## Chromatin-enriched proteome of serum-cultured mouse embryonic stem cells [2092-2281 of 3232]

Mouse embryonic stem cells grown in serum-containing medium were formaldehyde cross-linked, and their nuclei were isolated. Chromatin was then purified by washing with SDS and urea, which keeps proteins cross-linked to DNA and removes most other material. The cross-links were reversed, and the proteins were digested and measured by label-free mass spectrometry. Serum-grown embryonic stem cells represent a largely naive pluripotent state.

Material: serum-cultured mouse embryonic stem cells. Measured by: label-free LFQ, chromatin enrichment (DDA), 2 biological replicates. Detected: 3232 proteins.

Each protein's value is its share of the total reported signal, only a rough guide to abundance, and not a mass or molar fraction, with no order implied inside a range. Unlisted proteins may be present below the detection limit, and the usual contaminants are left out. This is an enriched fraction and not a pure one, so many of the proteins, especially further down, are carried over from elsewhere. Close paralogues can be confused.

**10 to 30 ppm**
gene,name
Acat2,"Acetyl-CoA acetyltransferase, cytosolic"
Acsl3,Fatty acid CoA ligase Acsl3
Adat2,tRNA-specific adenosine deaminase 2
Aldh9a1,4-trimethylaminobutyraldehyde dehydrogenase
Anapc4,Anaphase-promoting complex subunit 4
Ank3,Ankyrin-3
Anxa2,Annexin A2
Ap1g1,AP-1 complex subunit gamma-1
Ap4m1,AP-4 complex subunit mu-1
Aptx,Aprataxin
Ark2n,Protein ARK2N
Asph,Aspartyl/asparaginyl beta-hydroxylase
Atrip,ATR-interacting protein
Bap1,Ubiquitin carboxyl-terminal hydrolase BAP1
Bdp1,Transcription factor TFIIIB component B'' homolog
Bub1b,Mitotic checkpoint serine/threonine-protein kinase BUB1 beta
Ccdc97,Coiled-coil domain-containing protein 97
Ccnl1,Cyclin-L1
Ccnl2,Cyclin-L2
Cdc42bpb,Serine/threonine-protein kinase MRCK beta
Cdh1,Cadherin-1
Cenpo,Centromere protein O
Cenpp,Centromere protein P
Cep250,Centrosome-associated protein CEP250
Chmp3,Charged multivesicular body protein 3
Cks2,Cyclin-dependent kinases regulatory subunit 2
Copb1,Coatomer subunit beta
Crabp1,Cellular retinoic acid-binding protein 1
Creb1,Cyclic AMP-responsive element-binding protein 1
Cyrib,CYFIP-related Rac1 interactor B
Dbnl,Drebrin-like protein
Dctn1,Dynactin subunit 1
Ddi2,Protein DDI1 homolog 2
Ddx11,ATP-dependent DNA helicase DDX11
Dffa,DNA fragmentation factor subunit alpha
Dhcr7,7-dehydrocholesterol reductase
Dhx40,Probable ATP-dependent RNA helicase DHX40
Dnpep,Aspartyl aminopeptidase
Dnttip1,Deoxynucleotidyltransferase terminal-interacting protein 1
Dot1l,"Histone-lysine N-methyltransferase, H3 lysine-79 specific"
Dtx2,Probable E3 ubiquitin-protein ligase DTX2
Dus1l,tRNA-dihydrouridine(16/17) synthase [NAD(P)(+)]-like
Dync1i2,Cytoplasmic dynein 1 intermediate chain 2
Dync1li1,Cytoplasmic dynein 1 light intermediate chain 1
Ehd1,EH domain-containing protein 1
Elp3,Elongator complex protein 3
Epc1,Enhancer of polycomb homolog 1
Ercc4,DNA repair endonuclease XPF
Ercc6,DNA excision repair protein ERCC-6
Exo1,Exonuclease 1
Exoc4,Exocyst complex component 4
Fanca,Fanconi anemia group A protein homolog
Fbxo15,F-box only protein 15
Fhl3,Four and a half LIM domains protein 3
Flii,Protein flightless-1 homolog
Foxk1,Forkhead box protein K1
Foxk2,Forkhead box protein K2
Gfpt2,Glutamine--fructose-6-phosphate aminotransferase [isomerizing] 2
Gmfb,Glia maturation factor beta
Golga5,Golgin subfamily A member 5
Gpalpp1,GPALPP motifs-containing protein 1
Gpi,Glucose-6-phosphate isomerase
Gstm1,Glutathione S-transferase Mu 1
Gtf2h3,General transcription factor IIH subunit 3
Haspin,Serine/threonine-protein kinase haspin
Hbs1l,HBS1-like protein
Hmbs,Porphobilinogen deaminase
Igf2bp3,Insulin-like growth factor 2 mRNA-binding protein 3
Ilk,Scaffold protein ILK
Jmjd6,Bifunctional arginine demethylase and lysyl-hydroxylase JMJD6
Kdm2b,Lysine-specific demethylase 2B
Kif11,Kinesin-like protein KIF11
Lamb2,Laminin subunit beta-2
Ldb1,LIM domain-binding protein 1
Limk2,LIM domain kinase 2
Mars1,"Methionine--tRNA ligase, cytoplasmic"
Mbip,MAP3K12-binding inhibitory protein 1
Med15,Mediator of RNA polymerase II transcription subunit 15
Med18,Mediator of RNA polymerase II transcription subunit 18
Med27,Mediator of RNA polymerase II transcription subunit 27
Med4,Mediator of RNA polymerase II transcription subunit 4
Mettl14,N(6)-adenosine-methyltransferase non-catalytic subunit METTL14
Mgmt,Methylated-DNA--protein-cysteine methyltransferase
Mia3,Transport and Golgi organization protein 1 homolog
Mllt10,Protein AF-10
Mnd1,Meiotic nuclear division protein 1 homolog
Msto1,Protein misato homolog 1
Naa10,N-terminal amino-acid N(alpha)-acetyltransferase NatA
Ndc80,Kinetochore protein NDC80 homolog
Nid2,Nidogen-2
Nme7,Nucleoside diphosphate kinase homolog 7
Nol12,Nucleolar protein 12
Nufip2,FMR1-interacting protein NUFIP2
Ogfod1,Prolyl 3-hydroxylase OGFOD1
Ostf1,Osteoclast-stimulating factor 1
Pafah1b3,Platelet-activating factor acetylhydrolase IB subunit alpha1
Pak2,Serine/threonine-protein kinase PAK 2
Pak4,Serine/threonine-protein kinase PAK 4
Pald1,Paladin
Pcbp4,Poly(rC)-binding protein 4
Pdia4,Protein disulfide-isomerase A4
Pdia6,Protein disulfide-isomerase A6
Pelo,Protein pelota homolog
Pfdn1,Prefoldin subunit 1
Pgrmc2,Membrane-associated progesterone receptor component 2
Phf11,PHD finger protein 11
Phf21a,PHD finger protein 21A
Pik3c3,Phosphatidylinositol 3-kinase catalytic subunit type 3
Pkn2,Serine/threonine-protein kinase N2
Pmm1,Phosphomannomutase 1
Polb,DNA polymerase beta
Polr1d,DNA-directed RNA polymerases I and III subunit RPAC2
Polr3c,DNA-directed RNA polymerase III subunit RPC3
Polr3d,DNA-directed RNA polymerase III subunit RPC4
Polr3g,DNA-directed RNA polymerase III subunit RPC7
Pot1,Protection of telomeres protein 1
Ppib,Peptidyl-prolyl cis-trans isomerase B
Ppm1a,Protein phosphatase 1A
Ppm1b,Protein phosphatase 1B
Ppme1,Protein phosphatase methylesterase 1
Ppp4r3b,Serine/threonine-protein phosphatase 4 regulatory subunit 3B
Prmt5,Protein arginine N-methyltransferase 5
Prpf40b,Pre-mRNA-processing factor 40 homolog B
Prps1,Ribose-phosphate pyrophosphokinase 1
Prune1,Exopolyphosphatase PRUNE1
Psmd6,26S proteasome non-ATPase regulatory subunit 6
Psrc1,Proline/serine-rich coiled-coil protein 1
Ptpn1,Tyrosine-protein phosphatase non-receptor type 1
Ptpn11,Tyrosine-protein phosphatase non-receptor type 11
Q5XFZ0,UPF0711 protein C18orf21 homolog
Q80X32,UPF0461 protein C5orf24 homolog
Rabep1,Rab GTPase-binding effector protein 1
Rbl1,Retinoblastoma-like protein 1
Rere,Arginine-glutamic acid dipeptide repeats protein
Rnf169,E3 ubiquitin-protein ligase RNF169
Rpl22l1,Ribosomal protein eL22-like 1
Rpl35a,Large ribosomal subunit protein eL33
Rpl37a,Large ribosomal subunit protein eL43
Rplp0,Large ribosomal subunit protein uL10
Rpp30,Ribonuclease P protein subunit p30
Rps19,Small ribosomal subunit protein eS19
Rrm2,Ribonucleoside-diphosphate reductase subunit M2
Rrn3,RNA polymerase I-specific transcription initiation factor RRN3
Sar1a,Small COPII coat GTPase SAR1A
Ska3,SKA complex subunit 3
Smarca1,SWI/SNF-related matrix-associated actin-dependent regulator of chromatin subfamily A member 1
Srcap,Snf2-related CREBBP activator protein
Srpra,Signal recognition particle receptor subunit alpha
Srprb,Signal recognition particle receptor subunit beta
Stk24,Serine/threonine-protein kinase 24
Stub1,E3 ubiquitin-protein ligase CHIP
Swi5,DNA repair protein SWI5 homolog
Taf10,Transcription initiation factor TFIID subunit 10
Tbl2,Transducin beta-like protein 2
Tbrg1,Transforming growth factor beta regulator 1
Tfrc,Transferrin receptor protein 1
Tgs1,Trimethylguanosine synthase
Tigar,"Fructose-2,6-bisphosphatase TIGAR"
Tk1,"Thymidine kinase, cytosolic"
Tor1aip1,Torsin-1A-interacting protein 1
Tpd52l2,Tumor protein D54
Trmt5,tRNA (guanine(37)-N(1))-methyltransferase
Tsen34,tRNA-splicing endonuclease subunit Sen34
Ttc27,Tetratricopeptide repeat protein 27
Ttll12,Tubulin--tyrosine ligase-like protein 12
Tubb6,Tubulin beta-6 chain
Txlna,Alpha-taxilin
Uaca,Uveal autoantigen with coiled-coil domains and ankyrin repeats
Uhrf2,E3 ubiquitin-protein ligase UHRF2
Usp3,Ubiquitin carboxyl-terminal hydrolase 3
Usp42,Ubiquitin carboxyl-terminal hydrolase 42
Vapb,Vesicle-associated membrane protein-associated protein B
Vbp1,Prefoldin subunit 3
Vezf1,Vascular endothelial zinc finger 1
Wdr55,WD repeat-containing protein 55
Wdr77,Methylosome protein WDR77
Yap1,Transcriptional coactivator YAP1
Zbtb21,Zinc finger and BTB domain containing 21
Zcchc9,Zinc finger CCHC domain-containing protein 9
Zfp64,Zinc finger protein 64
Zfp646,Zinc finger protein 646
Zfp7,Zinc finger protein 7
Zfp930,Zinc finger protein 930
Zfp97,Zinc finger protein 97
Zfx,Zinc finger X-chromosomal protein
Znf22,Zinc finger protein 22
Znf668,Zinc finger protein 668
Zrsr2,U2 small nuclear ribonucleoprotein auxiliary factor 35 kDa subunit-related protein 2
Zw10,Centromere/kinetochore protein zw10 homolog
Zwint,Outer kinetochore KNL1 complex subunit ZWINT